**SARM1 (NAD(+) hydrolase SARM1) in Homo sapiens (entries 1 to 184 of 369)**

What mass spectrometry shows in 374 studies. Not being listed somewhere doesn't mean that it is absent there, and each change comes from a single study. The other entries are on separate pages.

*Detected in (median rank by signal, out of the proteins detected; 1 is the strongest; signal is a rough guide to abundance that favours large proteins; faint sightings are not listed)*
* pancreatic β-like cell spheroids: no. 240 of 2400 (1 study)
* iPSC-derived neural cells: no. 690 of 8300 (1 study)
* prostate tumor orthograft (Homo sapiens with Mus musculus): no. 530 of 3000 (1 study)
* NB1 cells: no. 900 of 8300 (2 studies, 390 to 1400)
* iPSC-derived neuronal cells: no. 920 of 7600 (1 study)
* medulloblastoma: no. 980 of 7700 (2 studies, 960 to 1000)
* medulloblastoma tumor: no. 1000 of 8300 (1 study)
* cortical organoids: no. 790 of 4900 (4 studies, 760 to 1400)
* iPSC-derived dopaminergic neurons: no. 1200 of 8800 (1 study)
* pancreatic islets: no. 1200 of 6900 (1 study)
* SK-N-BE(2) cells (Homo sapiens with Human alphaherpesvirus 3): no. 1100 of 5600 (1 study)
* differentiated neural progenitor cells: no. 1200 of 5900 (1 study)
* D283 Med cells: no. 1500 of 9600 (1 study)
* induced neurons: no. 1200 of 5900 (5 studies, 950 to 2300)
* WaGa cells (Homo sapiens with Merkel cell polyomavirus): no. 1100 of 4200 (1 study)
* COR-L24 cells: no. 1600 of 8500 (1 study)
* VCaP cells: no. 1400 of 6300 (2 studies, 1100 to 1700)
* mammary xenograft tumor (Homo sapiens with Mus musculus): no. 1600 of 8100 (1 study)
* Mast97 cells: no. 1600 of 8700 (1 study)
* iPSC-derived neurons: no. 1500 of 6900 (5 studies, 420 to 1900)
* GSC456 glioblastoma stem cells: no. 1500 of 7000 (1 study)
* hippocampal graft (Homo sapiens with Mus musculus): no. 1600 of 7600 (1 study)
* MKL-1 cells (Homo sapiens with Merkel cell polyomavirus): no. 1200 of 3900 (1 study)
* KCNR cells: no. 1800 of 8700 (1 study)
* iPSC-derived cortical neurons: no. 1400 of 5500 (2 studies, 870 to 2000)
* Merkel cell carcinoma xenograft tumor (Homo sapiens with Mus musculus): no. 2000 of 11000 (1 study)
* pluripotent stem cell-derived neurons: no. 1200 of 4100 (1 study)
* retinal pigment epithelium: no. 1600 of 7100 (1 study)
* MAST109 cells: no. 1800 of 8700 (1 study)
* telencephalic organoids: no. 1500 of 5900 (1 study)
* double-positive cells: no. 1600 of 5800 (1 study)
* MRC-5 cells: no. 1600 of 5900 (1 study)
* diffuse intrinsic pontine glioma cells: no. 1000 of 2600 (1 study)
* MRC-5 cells (Homo sapiens with Simian adenovirus Y25 with Severe acute respiratory syndrome coronavirus 2): no. 1600 of 5900 (1 study)
* SH-SY5Y cells: no. 1800 of 7500 (13 studies, middle half 1400 to 2100)
* glioblastoma cells: no. 1800 of 6800 (4 studies, 1300 to 2500)
* TT cells: no. 2000 of 8100 (1 study)
* neurons: no. 1700 of 5800 (1 study)
* RH36 cells: no. 1400 of 4300 (1 study)
* cortical neurons: no. 1000 of 2200 (1 study)
* NBL-S cells: no. 1400 of 3900 (1 study)
* paraganglioma: no. 1300 of 3500 (1 study)
* iPSC-derived astrocytes: no. 1900 of 6800 (4 studies, 1000 to 4000)
* white matter: no. 1900 of 6900 (1 study)
* cerebral organoids: no. 1700 of 5400 (7 studies, 1100 to 2300)
* NCI-H660 cells: no. 2300 of 9500 (1 study)
* iPSC-derived astrocytes (Homo sapiens with JC polyomavirus): no. 2100 of 7600 (1 study)
* PeTa cells: no. 1400 of 3700 (1 study)
* differentiated neurons: no. 1400 of 3200 (1 study)
* fibroblasts (Homo sapiens with Murine respirovirus): no. 2000 of 7300 (1 study)
* Flp-In T-REx 293 cells: no. 2200 of 8300 (1 study)
* cervical squamous cell carcinoma cells: no. 1900 of 6300 (1 study)
* glioma stem cells: no. 2000 of 7000 (3 studies, 1700 to 2200)
* lentoid bodies: no. 2300 of 8700 (1 study)
* Ewing sarcoma cells: no. 2100 of 7300 (1 study)
* neural progenitor cells: no. 2000 of 6500 (4 studies, 1400 to 3400)
* BE(2)-C cells: no. 1800 of 5400 (2 studies, 1800 to 1900)
* neural stem cells: no. 2300 of 8400 (2 studies, 1500 to 3100)
* granulosa cells: no. 2000 of 5700 (1 study)
* brain organoids (Homo sapiens with Oropouche virus): no. 1900 of 5200 (1 study)
* 1321N1 cells: no. 2700 of 11000 (1 study)
* pancreatic neuroendocrine neoplasm: no. 2200 of 7000 (1 study)
* SK-N-BE(2)-C cells: no. 1800 of 4700 (1 study)
* Hs 578T cells: no. 2000 of 5800 (1 study)
* K029A cells: no. 2200 of 6600 (1 study)
* ARPE-19 cells: no. 2500 of 8300 (1 study)
* iPSC-derived podocytes: no. 1600 of 3400 (1 study)
* brain: no. 1900 of 4900 (4 studies, 1300 to 2800)
* HEK293T cells (Homo sapiens with Severe acute respiratory syndrome coronavirus 2): no. 2000 of 5200 (1 study)
* midbrain organoids: no. 1800 of 4400 (2 studies, 1300 to 2300)
* SK-N-BE(2) cells: no. 2200 of 6600 (2 studies, 1000 to 3500)
* skin tumor: no. 2300 of 6500 (1 study)
* iPSC-derived midbrain dopaminergic neurons: no. 2300 of 6800 (2 studies, 2300 to 2400)
* BLM cells: no. 2500 of 7700 (1 study)
* A673 cells: no. 2200 of 5900 (2 studies, 2100 to 2300)
* LGG275 astrocytoma cells: no. 2100 of 5300 (1 study)
* SK-N-SH cells (Homo sapiens with Severe acute respiratory syndrome coronavirus 2): no. 2000 of 4600 (1 study)
* adrenal gland: no. 2500 of 6900 (2 studies, 2000 to 2900)
* Flp-In 293 cells: no. 2600 of 7700 (1 study)
* JJN-3 cells: no. 2700 of 8400 (1 study)
* olfactory bulb: no. 1600 of 2700 (1 study)
* NLF cells: no. 1800 of 3600 (1 study)
* hTERT RPE-1 cells: no. 2700 of 7800 (2 studies, 1600 to 3700)
* cancer-associated fibroblasts: no. 2500 of 6700 (2 studies, 1900 to 3000)
* HFFF-TERT fibroblasts (Homo sapiens with human cytomegalovirus): no. 2300 of 5800 (1 study)
* MNT-1 cells: no. 2300 of 5800 (2 studies, 2200 to 2400)
* MIA PaCa-2 cells: no. 2500 of 6900 (4 studies, 2200 to 4300)
* lymphoma cell lines: no. 2900 of 9100 (1 study)
* NCI-H929 cells: no. 2800 of 8500 (1 study)
* CHME3 cells: no. 1900 of 3800 (1 study)
* LX-2 cells: no. 2600 of 7300 (2 studies, 2600 to 2700)
* SU.86.86 cells: no. 2700 of 7900 (1 study)
* BT12 cells: no. 1500 of 2400 (1 study)
* iPSC-derived retinal pigment epithelium: no. 2700 of 7600 (1 study)
* LUHMES cells: no. 2100 of 4700 (2 studies, 1900 to 2400)
* skull: no. 2300 of 5100 (1 study)
* RC-K8 cells: no. 2800 of 7800 (1 study)
* H4 cells: no. 2300 of 5100 (1 study)
* U251 cells: no. 2600 of 6600 (2 studies, 2200 to 3100)
* SK-N-SH cells: no. 1900 of 3300 (1 study)
* HEK293 cells: no. 2700 of 7000 (20 studies, middle half 2200 to 3700)
* MEL202 R625G-DEG cells: no. 2900 of 7900 (1 study)
* articular chondrocytes: no. 2800 of 7200 (1 study)
* HFFF-TERT fibroblasts: no. 2700 of 6900 (2 studies, 2300 to 3100)
* neural stem cell spheroids: no. 1700 of 2600 (1 study)
* HEK293 Flp-In cells: no. 3100 of 8400 (1 study)
* KYSE-270 cells: no. 3000 of 8300 (1 study)
* SK-N-SH cells (Homo sapiens with West Nile virus): no. 1900 of 3200 (1 study)
* cytotrophoblast progenitor cells: no. 1800 of 2900 (1 study)
* cancer cell lines: no. 2900 of 7300 (1 study)
* 22Rv1 cells: no. 2600 of 6000 (5 studies, 1900 to 3000)
* neuroblastoma cells: no. 1800 of 2700 (2 studies, 970 to 2600)
* SUM159PT cells: no. 2600 of 5600 (5 studies, 1000 to 3600)
* SK-N-SH cells (Homo sapiens with Japanese encephalitis virus): no. 2000 of 3200 (1 study)
* SK-MEL-147 cells: no. 3100 of 8000 (1 study)
* HFFF-TERT fibroblasts (Homo sapiens with Vaccinia virus): no. 2900 of 6900 (2 studies, 2500 to 3300)
* T-REx-293 cells: no. 3000 of 7100 (2 studies, 2700 to 3200)
* A2780 cells: no. 3100 of 7600 (2 studies, 2600 to 3600)
* frontal lobe: no. 2000 of 3000 (1 study)
* HEK293T cells: no. 3000 of 7000 (21 studies, middle half 2500 to 3600)
* Ewing sarcoma xenograft tumors (Homo sapiens with Mus musculus): no. 2700 of 5600 (1 study)
* mesangial cells: no. 3000 of 6800 (1 study)
* glioblastoma stem cells: no. 2100 of 3400 (1 study)
* cerebral cortex: no. 2900 of 6200 (2 studies, 2300 to 3500)
* Purkinje cells: no. 2100 of 3400 (1 study)
* SK-MEL-28 cells: no. 3800 of 11000 (1 study)
* cholangiocytes: no. 3200 of 7500 (1 study)
* RD cells: no. 3300 of 7700 (2 studies, 3000 to 3500)
* TIG-3 cells: no. 3000 of 6700 (1 study)
* temporal artery: no. 2400 of 4200 (1 study)
* MD55A3 cells: no. 3300 of 7700 (1 study)
* prefrontal cortex: no. 3500 of 8500 (1 study)
* trophectoderm stem cells: no. 2100 of 3000 (1 study)
* A375R cells: no. 2800 of 5600 (1 study)
* coronary artery smooth muscle cells: no. 2400 of 3800 (1 study)
* CA1 region of hippocampus: no. 2800 of 5300 (1 study)
* exocrine pancreas: no. 3200 of 6700 (1 study)
* occipital artery: no. 2500 of 4200 (1 study)
* A549-hACE2 cells (Homo sapiens with Severe acute respiratory syndrome coronavirus 2): no. 3200 of 6700 (1 study)
* A375 cells: no. 3100 of 6200 (10 studies, middle half 2500 to 3100)
* A549-hACE2 cells: no. 3200 of 6700 (1 study)
* substantia nigra: no. 2800 of 5000 (2 studies, 2300 to 3300)
* HMC3 cells: no. 3600 of 8100 (2 studies, 3100 to 4000)
* MelJuSo cells: no. 3200 of 6700 (1 study)
* U-87 MG cells: no. 3600 of 7900 (2 studies, 3300 to 3800)
* kidney tubular epithelial cells: no. 3900 of 9200 (1 study)
* hepatic stellate cells: no. 3200 of 6400 (1 study)
* hippocampus: no. 2900 of 5000 (2 studies, 2500 to 3300)
* fibroblasts (Homo sapiens with human cytomegalovirus): no. 3300 of 6600 (1 study)
* IMR-90 cells: no. 3600 of 7500 (1 study)
* T2 cells: no. 2900 of 4700 (1 study)
* Ramos cells: no. 3100 of 5500 (2 studies, 2900 to 3300)
* PNT1A cells: no. 3100 of 5300 (1 study)
* GAMG cells: no. 3600 of 7000 (2 studies, 3000 to 4200)
* dentate gyrus: no. 3000 of 4900 (1 study)
* iPSC-derived cardiomyocytes: no. 3500 of 6500 (1 study)
* germinal vesicle oocytes: no. 3400 of 6000 (1 study)
* OV231 cells: no. 3700 of 7200 (1 study)
* SK-MEL-2 cells: no. 3900 of 8000 (1 study)
* RKO cells: no. 3400 of 5900 (5 studies, 2900 to 3800)
* mobilized peripheral blood CD34+ cells: no. 4100 of 8300 (1 study)
* valve interstitial cells: no. 3900 of 7600 (1 study)
* BT-549 cells: no. 3800 of 7200 (2 studies, 2800 to 4800)
* synovial fibroblasts: no. 3500 of 6000 (1 study)
* T cells: no. 3000 of 4400 (1 study)
* 1BR3-hTERT cells: no. 3900 of 7400 (1 study)
* T24 cells: no. 4000 of 7700 (2 studies, 2600 to 5500)
* embryoid bodies: no. 3900 of 7200 (1 study)
* entorhinal cortex: no. 3200 of 4800 (1 study)
* left ventricle: no. 3800 of 6700 (2 studies, 3800 to 3900)
* dermal fibroblasts: no. 3500 of 5700 (3 studies, 3300 to 3800)
* liver: no. 3200 of 4600 (1 study)
* stem cell-derived islets: no. 3200 of 4700 (1 study)
* temporal cortex: no. 3300 of 4800 (2 studies, 3000 to 3600)
* breast tumor: no. 3300 of 4900 (3 studies, 800 to 4100)
* pancreatic duct-like organoids: no. 3400 of 5200 (2 studies, 2800 to 4000)
* mesenchymal stem cells: no. 3900 of 6900 (2 studies, 3600 to 4300)
* HFFF2 cells: no. 3900 of 6700 (1 study)
* CD8+ CAR-T cells: no. 3800 of 6400 (1 study)
* perirhinal cortex: no. 3300 of 4900 (1 study)
* embryonic stem cells: no. 4600 of 9300 (2 studies, 4400 to 4900)
* foreskin fibroblasts: no. 4100 of 7200 (1 study)
* gingival fibroblasts (Homo sapiens with Human alphaherpesvirus 1): no. 3500 of 5200 (1 study)
* cultured cancer cells: no. 4400 of 8300 (1 study)